ppiB, Probable peptidyl-prolyl cis-trans isomerase B, Mycobacterium tuberculosis [P9WHW1]

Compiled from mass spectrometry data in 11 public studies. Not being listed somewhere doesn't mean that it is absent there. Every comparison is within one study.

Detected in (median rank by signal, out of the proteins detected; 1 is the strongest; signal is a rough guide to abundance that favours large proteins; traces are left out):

cultured cells	no. 510 of 2000 (9 studies, middle half 260 to 760)

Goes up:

corramycin (0.125x MIC, 5 d) vs DMSO [Mycobacterium tuberculosis H37Ra cells grown in 7H9 medium with OADC]: 1.9-fold (n=4)
acid stress pH 4.5 vs pH 6.5 [culture filtrate of Mycobacterium tuberculosis clinical isolate S169 cultures]: 2.3-fold (n=3)